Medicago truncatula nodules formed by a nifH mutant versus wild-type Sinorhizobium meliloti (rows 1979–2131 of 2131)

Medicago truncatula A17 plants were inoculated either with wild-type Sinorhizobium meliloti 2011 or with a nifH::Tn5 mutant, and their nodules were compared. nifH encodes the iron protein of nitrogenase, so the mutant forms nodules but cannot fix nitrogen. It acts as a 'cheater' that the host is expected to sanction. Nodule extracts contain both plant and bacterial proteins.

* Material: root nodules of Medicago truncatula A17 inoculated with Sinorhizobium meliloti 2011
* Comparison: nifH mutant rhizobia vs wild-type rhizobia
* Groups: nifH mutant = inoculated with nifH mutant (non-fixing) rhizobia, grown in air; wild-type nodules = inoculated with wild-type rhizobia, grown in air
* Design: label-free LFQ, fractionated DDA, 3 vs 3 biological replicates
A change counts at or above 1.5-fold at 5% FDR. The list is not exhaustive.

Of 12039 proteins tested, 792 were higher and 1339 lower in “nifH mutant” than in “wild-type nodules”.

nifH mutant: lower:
pfp (putative pyrophosphate--fructose 6-phosphate 1-phosphotransferase) from Sinorhizobium meliloti: 1.6×, 3/3 agree; bioF (2-amino-3-ketobutyrate CoA ligase) from Sinorhizobium meliloti: 1.6×, 3/3 agree; ID:35967204 (Putative salicylate hydroxylase) from Sinorhizobium meliloti: 1.6×, 3/3 agree; purM (5-phosphoribosyl-5-aminoimidazole synthetase) from Sinorhizobium meliloti: 1.6×, 3/3 agree; murD (putative UDP-N-acetylmuramoylalanine--D-glutamate ligase) from Sinorhizobium meliloti: 1.6×, 3/3 agree; ID:35968616 (hypothetical protein) from Sinorhizobium meliloti: 1.6×, 3/3 agree; ID:35967474 (Hypothetical protein signal peptide transmembrane) from Sinorhizobium meliloti: 1.6×, 3/3 agree; 25491421 (CASP-like protein) from Medicago truncatula: 1.6×, 3/3 agree; pntAa (NAD(P) transhydrogenase subunit alpha part 1) from Sinorhizobium meliloti: 1.6×, 3/3 agree; ID:35968493 (Putative N-carbamyl-L-amino acid amidohydrolase) from Sinorhizobium meliloti: 1.6×, 3/3 agree; ID:35965298 (ATP-dependent nuclease / helicase) from Sinorhizobium meliloti: 1.6×, 3/3 agree; ID:35968475 (Carbohydrate kinase) from Sinorhizobium meliloti: 1.6×, 3/3 agree; ID:35967617 (Hypothetical protein) from Sinorhizobium meliloti: 1.6×, 3/3 agree; ID:35968100 (Putative acetyltransferase) from Sinorhizobium meliloti: 1.6×, 3/3 agree; 25493881 (Carbohydrate-binding X8 domain protein) from Medicago truncatula: 1.6×, 3/3 agree; ID:35935307 (Putative secretion protein,hlyD family) from Sinorhizobium meliloti: 1.6×, 3/3 agree; fdsB (Putative NAD-dependent formate dehydrogenase beta subunit) from Sinorhizobium meliloti: 1.6×, 3/3 agree; recA (DNA strand exchange and recombination protein) from Sinorhizobium meliloti: 1.6×, 3/3 agree; ID:35937994 (Putative DNA ligase) from Sinorhizobium meliloti: 1.6×, 3/3 agree; MTR_8g069310 (Nodule Cysteine-Rich (NCR) secreted peptide) from Medicago truncatula: 1.6×, 3/3 agree; ID:35968191 (Putative glutamine synthetase) from Sinorhizobium meliloti: 1.6×, 3/3 agree; Ann1 (Annexin) from Medicago truncatula: 1.6×, 3/3 agree; 11429004 (Phosphoacetylglucosamine mutase) from Medicago truncatula: 1.6×, 3/3 agree; rpmC (putative 50S ribosomal protein L29) from Sinorhizobium meliloti: 1.6×, 3/3 agree; hemB (putative delta-aminolevulinic acid dehydratase) from Sinorhizobium meliloti: 1.6×, 3/3 agree; 11408319 (Tubulin alpha chain) from Medicago truncatula: 1.6×, 3/3 agree; ID:35967903 (hypothetical protein) from Sinorhizobium meliloti: 1.6×, 3/3 agree; fabD (putative malonyl CoA-acyl carrier protein transacylase) from Sinorhizobium meliloti: 1.6×, 3/3 agree; 11425110 (Tubulin beta chain) from Medicago truncatula: 1.6×, 3/3 agree.
hemC (putative porphobilinogen deaminase) from Sinorhizobium meliloti: 1.6×, 3/3 agree; 25499560 (Serine/threonine-protein phosphatase) from Medicago truncatula: 1.6×, 3/3 agree; pyrF (putative orotidine 5-phosphate decarboxylase) from Sinorhizobium meliloti: 1.6×, 3/3 agree; ID:35969018 (Putative 2-hydroxyacid dehydrogenase) from Sinorhizobium meliloti: 1.6×, 3/3 agree; 25480060 (Glutamine cyclotransferase) from Medicago truncatula: 1.6×, 3/3 agree; ID:35968184 (hypothetical protein) from Sinorhizobium meliloti: 1.6×, 3/3 agree; 11427840 (Glutamine synthetase) from Medicago truncatula: 1.6×, 3/3 agree; ID:35922007 (aldehyde dehydrogenase,NAD(P)-dependent) from Sinorhizobium meliloti: 1.6×, 3/3 agree; sucC (putative succinyl-CoA synthetase beta chain) from Sinorhizobium meliloti: 1.6×, 3/3 agree; 11413743 (Putative sterol 3-beta-glucosyltransferase) from Medicago truncatula: 1.6×, 3/3 agree; G7JC21 (FAD/NAD(P)-binding oxidoreductase family protein) from Medicago truncatula: 1.6×, 3/3 agree; G7JGQ1 (DNA-3-methyladenine glycosylase I) from Medicago truncatula: 1.6×, 3/3 agree; tyrS (putative tyrosyl-tRNA synthetase) from Sinorhizobium meliloti: 1.6×, 3/3 agree; ID:35966291 (hypothetical protein) from Sinorhizobium meliloti: 1.6×, 3/3 agree; ID:35968357 (Two-component response regulator) from Sinorhizobium meliloti: 1.6×, 3/3 agree; ID:35968917 (hypothetical protein) from Sinorhizobium meliloti: 1.6×, 3/3 agree; 11441117 (Prolyl 4-hydroxylase alpha-like protein) from Medicago truncatula: 1.6×, 3/3 agree; ID:35965927 (Helicase-DNA-binding protein) from Sinorhizobium meliloti: 1.6×, 3/3 agree; CCAMK (Calcium and calcium/calmodulin-dependent serine/threonine-protein kinase DMI-3) from Medicago truncatula: 1.6×, 3/3 agree; mucR (Transcriptional regulator of exopolysaccharide biosynthesis) from Sinorhizobium meliloti: 1.6×, 3/3 agree; leuS (putative leucyl-tRNA synthetase) from Sinorhizobium meliloti: 1.6×, 3/3 agree; ID:35967758 (putative transmembrane protein) from Sinorhizobium meliloti: 1.6×, 3/3 agree; ID:35968430 (Hypothetical protein) from Sinorhizobium meliloti: 1.6×, 3/3 agree; ID:35935092 (putative spermidine/putrescine ABC transporter ATP-binding protein) from Sinorhizobium meliloti: 1.6×, 3/3 agree; ID:35966427 (Putative quinone oxidoreductase) from Sinorhizobium meliloti: 1.6×, 3/3 agree; 11422692 (Calmodulin-interacting-like protein) from Medicago truncatula: 1.6×, 3/3 agree; ID:35968955 (Putative amino acid or peptide ABC transporter,periplasmic solute-binding component) from Sinorhizobium meliloti: 1.6×, 3/3 agree; 11424348 (Fluorescent IN BLUE LIGHT protein) from Medicago truncatula: 1.6×, 3/3 agree; edd (Phosphogluconate dehydratase) from Sinorhizobium meliloti: 1.6×, 3/3 agree.
ID:35965919 (Hypothetical protein) from Sinorhizobium meliloti: 1.6×, 3/3 agree; A0A072UM13 (Heat shock cognate 70 kDa protein) from Medicago truncatula: 1.6×, 3/3 agree; ID:35967838 (Putative 3-oxoacyl-acyl-carrier-protein synthase) from Sinorhizobium meliloti: 1.6×, 3/3 agree; adhC1 (putative alcohol dehydrogenase class III + glutathione-dependent formaldehyde dehydrogenase) from Sinorhizobium meliloti: 1.6×, 3/3 agree; groEL5 (Putative heat shock protein GroEL) from Sinorhizobium meliloti: 1.6×, 3/3 agree; ID:35934700 (Putative transcriptional regulator) from Sinorhizobium meliloti: 1.6×, 3/3 agree; rkpI (Capsular polysaccharide biosynthesis export transmembrane protein) from Sinorhizobium meliloti: 1.5×, 3/3 agree; rplK (putative 50S ribosomal protein L11) from Sinorhizobium meliloti: 1.5×, 3/3 agree; G7L1U2 (MtN26) from Medicago truncatula: 1.5×, 3/3 agree; ID:35973409 (Putative L-sorbosone dehydrogenase,NADP dependent protein) from Sinorhizobium meliloti: 1.5×, 3/3 agree; prsE (Type I secretion membrane fusion protein,HlyD family,necessary for low-molecular-weight succinoglycan biosynthesis) from Sinorhizobium meliloti: 1.5×, 3/3 agree; pgi (putative glucose-6-phosphate isomerase) from Sinorhizobium meliloti: 1.5×, 3/3 agree; ung (putative uracil-DNA glycosylase) from Sinorhizobium meliloti: 1.5×, 3/3 agree; 11412477 (Pectinesterase inhibitor) from Medicago truncatula: 1.5×, 3/3 agree; MTR_8g035720 (Sulfotransferase) from Medicago truncatula: 1.5×, 3/3 agree; valS (putative valyl-tRNA synthetase (valine--tRNA ligase)) from Sinorhizobium meliloti: 1.5×, 3/3 agree; 11435747 (Kinesin-like protein) from Medicago truncatula: 1.5×, 3/3 agree; 25482407 (Putative stearoyl-[acyl-carrier-protein] 9-desaturase) from Medicago truncatula: 1.5×, 3/3 agree; 11426128 (Uncharacterized protein) from Medicago truncatula: 1.5×, 3/3 agree; fabI2 (Putative enoyl-acyl-carrier-protein reductase NADH) from Sinorhizobium meliloti: 1.5×, 3/3 agree; ID:35973375 (Putative amino-acid ABC transporter ATP-binding protein) from Sinorhizobium meliloti: 1.5×, 3/3 agree; A0A072UAX4 (Non-specific serine/threonine protein kinase) from Medicago truncatula: 1.5×, 3/3 agree; 25482657 (Sucrose nonfermenting 1(SNF1)-related kinase) from Medicago truncatula: 1.5×, 3/3 agree; 25492551 (Adenine nucleotide alpha hydrolase superfamily protein) from Medicago truncatula: 1.5×, 3/3 agree; ID:35967235 (hypothetical protein) from Sinorhizobium meliloti: 1.5×, 3/3 agree; ID:35967833 (hypothetical protein) from Sinorhizobium meliloti: 1.5×, 3/3 agree; cyaG2 (Putative adenylate cyclase) from Sinorhizobium meliloti: 1.5×, 3/3 agree; ID:35965571 (hypothetical protein) from Sinorhizobium meliloti: 1.5×, 3/3 agree; ID:35967426 (hypothetical protein) from Sinorhizobium meliloti: 1.5×, 3/3 agree.
25485742 (Protein phosphatase 2C-like protein) from Medicago truncatula: 1.5×, 3/3 agree; 11445630 (DUF642 family protein) from Medicago truncatula: 1.5×, 3/3 agree; gltX (Glutamyl-tRNA synthetase) from Sinorhizobium meliloti: 1.5×, 3/3 agree; G7L2M8 (GrpE protein homolog) from Medicago truncatula: 1.5×, 3/3 agree; 25488510 (Ribonucleoside-diphosphate reductase) from Medicago truncatula: 1.5×, 3/3 agree; ID:35967273 (hypothetical protein) from Sinorhizobium meliloti: 1.5×, 3/3 agree; A0A072TSS7 (Phototropic-responsive NPH3 family protein) from Medicago truncatula: 1.5×, 3/3 agree; ID:35968575 (D-xylulose reductase) from Sinorhizobium meliloti: 1.5×, 3/3 agree; ID:35967107 (putative transmembrane protein) from Sinorhizobium meliloti: 1.5×, 3/3 agree; A0A072V6S3 (EEIG1/EHBP1 protein amino-terminal domain protein) from Medicago truncatula: 1.5×, 3/3 agree; acpS (putative holo-acyl-carrier protein synthase) from Sinorhizobium meliloti: 1.5×, 3/3 agree; ID:35965525 (Putative sugar kinase,ROK family protein) from Sinorhizobium meliloti: 1.5×, 3/3 agree; atpD (putative ATP synthase beta chain) from Sinorhizobium meliloti: 1.5×, 3/3 agree; G7JL58 (PLC-like phosphodiesterase superfamily protein) from Medicago truncatula: 1.5×, 3/3 agree; cobQ (putative cobyric acid synthase) from Sinorhizobium meliloti: 1.5×, 3/3 agree; 25483217 (Leghemoglobin Lb120-1) from Medicago truncatula: 1.5×, 3/3 agree; xdhB1 (Putative xanthine dehydrogenase) from Sinorhizobium meliloti: 1.5×, 3/3 agree; ID:35973303 (Putative ATP-binding ABC transporter) from Sinorhizobium meliloti: 1.5×, 3/3 agree; G7K937 (DNA-directed RNA polymerase II) from Medicago truncatula: 1.5×, 3/3 agree; hflC (Putative hydrolase serine protease transmembrane protein) from Sinorhizobium meliloti: 1.5×, 3/3 agree; A0A072U5V7 (Uncharacterized protein) from Medicago truncatula: 1.5×, 3/3 agree; ID:35965683 (putative signal peptide protein) from Sinorhizobium meliloti: 1.5×, 3/3 agree; 25493859 (Plant calmodulin-binding-like protein) from Medicago truncatula: 1.5×, 3/3 agree; ID:35969273 (Oxidoreductase) from Sinorhizobium meliloti: 1.5×, 3/3 agree; ID:35967595 (hypothetical protein) from Sinorhizobium meliloti: 1.5×, 3/3 agree; ID:35935863 (ABC transporter,ATP-binding and permease components) from Sinorhizobium meliloti: 1.5×, 3/3 agree; ID:35965365 (putative transmembrane protein) from Sinorhizobium meliloti: 1.5×, 3/3 agree; ID:35966698 (hypothetical protein) from Sinorhizobium meliloti: 1.5×, 3/3 agree; 25498779 (Electron transport SCO1/SenC family protein, putative) from Medicago truncatula: 1.5×, 3/3 agree.
ID:35966568 (hypothetical protein) from Sinorhizobium meliloti: 1.5×, 3/3 agree; MTR_3g072210 (Peroxidase family protein) from Medicago truncatula: 1.5×, 3/3 agree; ID:35968534 (Hypothetical protein) from Sinorhizobium meliloti: 1.5×, 3/3 agree; ID:35937326 (putative oxidoreductase) from Sinorhizobium meliloti: 1.5×, 3/3 agree; ID:35966595 (Putative sensor histidine kinase transmembrane protein) from Sinorhizobium meliloti: 1.5×, 3/3 agree; cobH (putative precorrin-8X methylmutase) from Sinorhizobium meliloti: 1.5×, 3/3 agree; truA (putative tRNA pseudouridine synthase A) from Sinorhizobium meliloti: 1.5×, 3/3 agree; ID:35936397 (hypothetical protein) from Sinorhizobium meliloti: 1.5×, 3/3 agree; 11422394 (Plant invertase/pectin methylesterase inhibitor) from Medicago truncatula: 1.5×, 3/3 agree; msrB1 (putative peptide methionine sulfoxide reductase) from Sinorhizobium meliloti: 1.5×, 3/3 agree; sucA (putative 2-oxoglutarate dehydrogenase E1 component protein) from Sinorhizobium meliloti: 1.5×, 3/3 agree; ID:35967924 (Putative glycosyltransferase) from Sinorhizobium meliloti: 1.5×, 3/3 agree; murF (ProbableUDP-N-acetylmuramoylalanyl-D-glutamyl-2, 6-diaminopimelate--D-alanyl-D-alanyl ligase) from Sinorhizobium meliloti: 1.5×, 3/3 agree; 11411314 (26S proteasome regulatory particle non-ATPase subunit 8) from Medicago truncatula: 1.5×, 3/3 agree; ID:35936871 (hypothetical protein) from Sinorhizobium meliloti: 1.5×, 3/3 agree; ID:35918959 (Hypothetical protein) from Sinorhizobium meliloti: 1.5×, 3/3 agree; 11441433 (Annexin) from Medicago truncatula: 1.5×, 3/3 agree; 11414027 (Gamma-glutamyltranspeptidase) from Medicago truncatula: 1.5×, 3/3 agree; ocd (Putative ornithine cyclodeaminase) from Sinorhizobium meliloti: 1.5×, 3/3 agree; ID:35967247 (Methyltransferase) from Sinorhizobium meliloti: 1.5×, 3/3 agree; accD (putative acetyl-coenzyme A carboxylase carboxyl transferase subunit beta protein) from Sinorhizobium meliloti: 1.5×, 3/3 agree; aroC (putative chorismate synthase) from Sinorhizobium meliloti: 1.5×, 3/3 agree; MTR_0392s0010 (Putative CBS domain, immunoglobulin E-set) from Medicago truncatula: 1.5×, 3/3 agree; trmJ (Putative tRNA (cytidine/uridine-2-O)-methyltransferase) from Sinorhizobium meliloti: 1.5×, 3/3 agree; purU2 (putative formyltetrahydrofolate deformylase) from Sinorhizobium meliloti: 1.5×, 3/3 agree; ID:35967010 (Putative tRNA/rRNA methyltransferase) from Sinorhizobium meliloti: 1.5×, 3/3 agree; 11405954 (Fructose-6-phosphate-2-kinase/fructose-2, 6-bisphosphatase) from Medicago truncatula: 1.5×, 3/3 agree; nuoE1 (NADH dehydrogenase I chain E) from Sinorhizobium meliloti: 1.5×, 3/3 agree; ID:35935048 (Malate dehydrogenase) from Sinorhizobium meliloti: 1.5×, 3/3 agree.
11411607 (Kinesin motor catalytic domain protein) from Medicago truncatula: 1.5×, 3/3 agree; feuP (Response regulators consisting of a CheY-like receiver domain and a winged-helix DNA-binding domain protein) from Sinorhizobium meliloti: 1.5×, 3/3 agree; 11434516 (Microtubule-associated protein 70-1) from Medicago truncatula: 1.5×, 3/3 agree; MTR_8g103240 (Cyclin-dependent kinase) from Medicago truncatula: 1.5×, 3/3 agree; ffh (putative signal recognition particle protein) from Sinorhizobium meliloti: 1.5×, 3/3 agree; ID:35973248 (Putative peptidase) from Sinorhizobium meliloti: 1.5×, 3/3 agree; ID:35965573 (Hypothetical protein) from Sinorhizobium meliloti: 1.5×, 3/3 agree; MTR_2g020920 (Cox19-like CHCH family protein) from Medicago truncatula: 1.5×, 3/3 agree.